== TXNDC5 Thioredoxin domain containing 5, Canis lupus ==

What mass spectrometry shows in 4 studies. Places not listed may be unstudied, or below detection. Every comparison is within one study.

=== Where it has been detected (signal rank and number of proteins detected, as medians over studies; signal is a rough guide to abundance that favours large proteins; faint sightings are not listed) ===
- endothelial colony-forming cells — rank 350 of 7200 (1 study)
- mammary tumor — rank 300 of 2000 (1 study)
- SI-6 cells (Canis lupus familiaris with Influenza A virus) — rank 410 of 1300 (1 study)
- MDCK cells (Canis lupus familiaris with Influenza A virus) — rank 420 of 1300 (1 study)

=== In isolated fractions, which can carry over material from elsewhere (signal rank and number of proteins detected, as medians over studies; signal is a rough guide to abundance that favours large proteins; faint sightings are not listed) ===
- proximal colon, mucus — rank 460 of 3200 (1 study)
- distal colon, mucus — rank 530 of 3600 (1 study)
- cecum, mucus — rank 490 of 2700 (1 study)
- ileum, mucus — rank 670 of 3100 (1 study)
- duodenum, mucus — rank 820 of 3300 (1 study)
- jejunum, mucus — rank 980 of 3500 (1 study)